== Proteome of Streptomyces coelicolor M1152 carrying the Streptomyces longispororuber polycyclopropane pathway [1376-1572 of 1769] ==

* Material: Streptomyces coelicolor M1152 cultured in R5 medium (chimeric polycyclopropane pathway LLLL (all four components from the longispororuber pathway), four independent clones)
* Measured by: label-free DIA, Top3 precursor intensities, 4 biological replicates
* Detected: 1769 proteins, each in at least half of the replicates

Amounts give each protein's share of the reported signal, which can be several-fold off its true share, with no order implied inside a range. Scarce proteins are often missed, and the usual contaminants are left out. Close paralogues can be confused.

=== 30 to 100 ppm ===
Symbol,Name
ADH1,Alcohol dehydrogenase 1
apeB,Probable M18 family aminopeptidase 2
argD,Acetylornithine aminotransferase
coaX,Type III pantothenate kinase
cobB2,NAD-dependent protein deacetylase 2
cya,Adenylate cyclase
cyc1,Epi-isozizaene synthase
cysC,Adenylyl-sulfate kinase
dxr,1-deoxy-D-xylulose 5-phosphate reductoisomerase
dxs1,1-deoxy-D-xylulose-5-phosphate synthase 1
folE,GTP cyclohydrolase 1
glgE1,"Alpha-1,4-glucan:maltose-1-phosphate maltosyltransferase 1"
glnE,Glutamate-ammonia-ligase adenylyltransferase
gpsA,Glycerol-3-phosphate dehydrogenase
hemA,Glutamyl-tRNA reductase
hisF,Imidazole glycerol phosphate synthase subunit HisF
hup2,DNA-binding protein HU 2
hutH,Histidine ammonia-lyase
ispH,4-hydroxy-3-methylbut-2-enyl diphosphate reductase
leuC,3-isopropylmalate dehydratase large subunit
lexA,LexA repressor
lon,Lon protease
lspA,Lipoprotein signal peptidase
miaA,tRNA dimethylallyltransferase
mqnD,"1,4-dihydroxy-6-naphtoate synthase"
mshB,1D-myo-inositol 2-acetamido-2-deoxy-alpha-D-glucopyranoside deacetylase
mtnA,Methylthioribose-1-phosphate isomerase
nagB,Glucosamine-6-phosphate deaminase
nth,Endonuclease III
nuoF,NADH-quinone oxidoreductase subunit F
nusB,N utilization substance protein B homolog
proB,Glutamate 5-kinase
pyrC,Dihydroorotase
relA,GTP pyrophosphokinase
ribH,"6,7-dimethyl-8-ribityllumazine synthase"
ruvA,Holliday junction ATP-dependent DNA helicase RuvA
SCO0222,Putative acetyltransferase
SCO0229,Putative oxidoreductase (Putative secreted protein)
SCO0256,Putative short chain oxidoreductase
SCO0384,Putative membrane protein
SCO0702,Putative regulator
SCO0803,Putative RNA polymerase sigma factor
SCO0821,Putative threonine dehydratase
SCO1123,Uncharacterized protein
SCO1132,Putative oxidoreductase
SCO1153,Acyl-CoA thioesterase II
SCO1209,Putative acyl-CoA dehydrogenase
SCO1348,Uncharacterized protein
SCO1374,Putative secreted protein
SCO1390,Putative PTS system sugar phosphotransferase component IIA
SCO1428,Acyl-CoA dehydrogenase
SCO1472,Conserved hypothetical Sun-family protein SCL6.29c
SCO1521,Probable transcriptional regulatory protein SCO1521
SCO1556,Putative acetyltransferase
SCO1609,Uncharacterized protein
SCO1628,Uncharacterized protein
SCO1629,Uncharacterized protein
SCO1651,Uncharacterized protein
SCO1664,Uncharacterized protein
SCO1705,Putative alcohol dehydrogenase (Zinc-binding)
SCO1759,Putative transferase
SCO1809,Uncharacterized protein
SCO1817,Uncharacterized protein
SCO1838,Putative enoyl-CoA hydratase/isomerase
SCO1841,Uncharacterized protein
SCO1856,"Putative precorrin-6Y C5,15-methyltransferase"
SCO1901,Putative zinc-binding dehydrogenase
SCO1920,Uncharacterized protein
SCO1928,"Putative ABC transporter, ATP-binding subunit"
SCO1993,Uncharacterized protein
SCO2110,Putative eukaryotic-type serine/threonine protein kinase
SCO2278,Uncharacterized lipoprotein SCO2278
SCO2285,Putative oxidoreductase
SCO2321,Putative secreted protein
SCO2377,Putative aldo/keto reductase
SCO2444,Putative fatty acid synthase
SCO2449,Uncharacterized protein
SCO2463,Putative ABC transporter
SCO2521,Uncharacterized protein
SCO2525,Uncharacterized protein
SCO2570,Putative secreted protein
SCO2600,Uncharacterized protein
SCO2665,Uncharacterized protein
SCO2754,Uncharacterized protein
SCO2771,Uncharacterized phosphatase SCO2771
SCO2776,"Acetyl/propionyl CoA carboxylase, beta subunit"
SCO2784,Putative aceytltranferase
SCO2794,LacI-family transcriptional regulatory protein
SCO2880,Uncharacterized protein
SCO2902,Non-canonical purine NTP pyrophosphatase
SCO2934,Putative secreted protein
SCO2975,Uncharacterized protein
SCO3008,Putative two-component system response regulator
SCO3041,Uncharacterized protein
SCO3078,Putative secreted protein
SCO3089,Putative ABC transporter ATP-binding protein
SCO3100,Uncharacterized protein
SCO3156,Putative penicillin-binding protein (Putative secreted protein)
SCO3282,Putative precorrin-8X methylmutase
SCO3290,Uncharacterized protein
SCO3343,Uncharacterized protein
SCO3370,Putative large ATP-binding protein
SCO3395,Putative secreted protein
SCO3412,UPF0145 protein SCO3412
SCO3421,Uncharacterized protein
SCO3433,Uncharacterized protein
SCO3761,Uncharacterized protein
SCO3780,Putative sugar hydrolase
SCO3840,Uncharacterized protein
SCO3843,Uncharacterized protein
SCO3895,Putative membrane protein
SCO3896,Putative RNA nucleotidyltransferase
SCO3958,ABC transporter ATP-binding protein
SCO3963,Uncharacterized protein
SCO3964,Putative integral membrane protein
SCO3988,Uncharacterized protein
SCO3998,Uncharacterized protein
SCO4049,Putative antibiotic binding protein
SCO4050,Putative acetyltransferase
SCO4069,Putative integral membrane protein
SCO4086,Amidophosphoribosyltransferase
SCO4092,ATP-dependent helicase
SCO4114,Sporulation associated protein
SCO4137,Uncharacterized protein
SCO4143,Putative mutT-like protein
SCO4185,Uncharacterized protein
SCO4205,Uncharacterized protein
SCO4242,Putative membrane protein
SCO4246,Uncharacterized protein
SCO4260,Uncharacterized protein
SCO4332,Putative integral membrane ATPase
SCO4401,Putative lipoprotein
SCO4417,Putative acetyltransferase
SCO4515,Putative membrane protein
SCO4524,Putative membrane protein
SCO4546,Putative lipoprotein
SCO4593,Uncharacterized protein
SCO4742,Uncharacterized protein
SCO4751,Putative acetyltransferase
SCO4800,"Isobutiryl CoA mutase, small subunit"
SCO4830,Putative glycine betaine ABC transport system ATP-binding protein
SCO4835,Alkyl hydroperoxide reductase AhpD
SCO4872,Uncharacterized protein
SCO4890,Thymidine phosphorylase
SCO4899,Uncharacterized protein
SCO4911,Putative bifunctional protein
SCO4957,Putative membrane protein
SCO4972,Putative dehydrogenase
SCO4990,Uncharacterized protein
SCO5035,Putative ABC transporter ATP-binding protein
SCO5109,Uncharacterized protein
SCO5112,"BldKA, putative ABC transport system integral membrane protein"
SCO5151,Uncharacterized protein
SCO5186,Uncharacterized protein
SCO5196,Uncharacterized protein
SCO5229,Putative permease
SCO5248,Uncharacterized protein
SCO5265,Uncharacterized protein
SCO5283,Putative two-component system response regulator
SCO5331,Putative DNA methylase
SCO5362,Uncharacterized protein
SCO5414,Putative membrane protein
SCO5420,Cholesterol esterase
SCO5439,DNA helicase
SCO5492,Putative oxidoreductase
SCO5545,Uncharacterized protein
SCO5566,Putative ATP-dependent DNA helicase
SCO5695,Putative zinc metalloprotease SCO5695
SCO5716,Putative peptide transport system secreted peptide binding protein
SCO5817,Putative DNA hydrolase with mutT domain
SCO5855,Putative DNA-binding protein
SCO5979,Putative enoyl-CoA hydratase
SCO6162,Putative two-component system response regulator
SCO6169,Putative regulatory protein
SCO6293,Uncharacterized protein
SCO6437,Uncharacterized protein
SCO6672,Uncharacterized protein
SCO6686,Uncharacterized protein
SCO6739,Putative BCCT family transporter
SCO6756,Putative glycosyltransferase
SCO6757,Transport permease protein
SCO6762,Putative phytoene dehydrogenase
SCO6764,Putative squalene-hopene cyclase
SCO6798,Uncharacterized protein
SCO6906,Uncharacterized protein
SCO7112,Putative ECF-family RNA polymerase sigma factor
SCO7300,Uncharacterized protein
SCO7319,Putative oxidoreductase
SCO7321,Uncharacterized protein
SCO7463,Putative sensor histidine kinase
SCO7469,Phenylacetate-coenzyme A ligase
SCO7721,Uncharacterized protein
SCO7731,Uncharacterized protein
secD,Protein translocase subunit SecD
tatB,Sec-independent protein translocase protein TatB
trpB,Tryptophan synthase beta chain
truB,tRNA pseudouridine synthase B